**PRDX3, Thioredoxin-dependent peroxide reductase, mitochondrial, Equus caballus**

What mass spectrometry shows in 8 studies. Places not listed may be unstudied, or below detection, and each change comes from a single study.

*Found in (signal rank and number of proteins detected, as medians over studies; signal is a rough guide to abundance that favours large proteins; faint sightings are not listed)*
• left atrium [rank 80 of 3100 (3 studies, 70 to 150)]
• right ventricle [rank 130 of 4600 (1 study)]
• right atrium [rank 120 of 3900 (2 studies, 78 to 170)]
• left ventricle [rank 120 of 3600 (2 studies, 80 to 160)]
• superficial digital flexor tendon [rank 450 of 4600 (1 study)]
• common digital extensor tendon [rank 460 of 3800 (1 study)]
• endometrium [rank 350 of 2000 (1 study)]
• deep digital flexor tendon [rank 500 of 3900 (1 study)]
• yolk sac fluid [rank 250 of 660 (1 study)]
• articular cartilage [rank 1200 of 3000 (1 study)]
• myofibroblasts [rank 1300 of 3200 (1 study)]